**RNA-binding protein Y14 (Y14) in Arabidopsis thaliana**

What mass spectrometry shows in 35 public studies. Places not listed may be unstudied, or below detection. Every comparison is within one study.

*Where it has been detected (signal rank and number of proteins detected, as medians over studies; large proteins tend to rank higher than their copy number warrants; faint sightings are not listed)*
* mature pollen — #320 of 3700 (1 study)
* cell suspension culture — #910 of 4800 (1 study)
* cultured cells — #940 of 3500 (3 studies, 110 to 970)
* root — #1700 of 6600 (5 studies, 1100 to 2500)
* seedling — #1600 of 4800 (12 studies, middle half 1300 to 2200)
* shoot — #1900 of 5200 (4 studies, 1200 to 2700)
* rosette — #1700 of 4000 (2 studies, 1500 to 1800)
* seed — #2500 of 7800 (1 study)
* whole plant — #2400 of 4600 (4 studies, 1200 to 3000)
* leaf epidermis (Arabidopsis thaliana with Fusarium graminearum) — #2100 of 3600 (1 study)
* leaf epidermis — #2300 of 3700 (1 study)

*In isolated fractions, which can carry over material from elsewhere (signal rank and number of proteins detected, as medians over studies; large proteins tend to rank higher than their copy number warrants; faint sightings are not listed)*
* cell suspension culture, soluble fraction — #470 of 6000 (1 study)
* inflorescence, nuclei-enriched extract — #860 of 3200 (1 study)

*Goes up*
* 48 h vs 26 h after imbibition [seeds of Arabidopsis thaliana Col-0]: 5.4× (n=3)
* 72 h vs 48 h after imbibition [seeds of Arabidopsis thaliana Col-0]: 2× (n=3)
* Cvi-0 vs Col-0, imbibed seeds, monosomal fraction [seeds of Arabidopsis thaliana accession Cvi-0 vs seeds of Arabidopsis thaliana accession Col-0]: 2.5× (n=3)

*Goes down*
* carbon starvation vs control with carbon, in atg5 knockout [Arabidopsis thaliana plants]: 2× (n=4)
* carbon starvation vs control with carbon, in atg7 knockout [Arabidopsis thaliana plants]: 1.6× (n=4)
* carbon starvation vs control with carbon, in atg8 nine-gene mutant [Arabidopsis thaliana plants]: 1.6× (n=4)

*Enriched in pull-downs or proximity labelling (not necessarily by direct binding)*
* ACINUS-TurboID vs TurboID-YFP control [streptavidin pull-downs from 10-day-old Arabidopsis thaliana seedlings]: 4.5× (n=3)
* SR45-TurboID vs TurboID-YFP control [streptavidin pull-downs from 10-day-old Arabidopsis thaliana seedlings]: 3.6× (n=3)
* ACINUS-VENUS-TurboID pull-down vs YFP-TurboID control pull-down [anti-GFP pull-downs from total extracts of 10-day-old Arabidopsis thaliana seedlings]: 2× (n=3)
* ACINUS-VENUS-TurboID pull-down vs YFP-TurboID control pull-down [anti-GFP pull-downs from nucleus-enriched extracts of 10-day-old Arabidopsis thaliana seedlings]: 2.4× (n=3)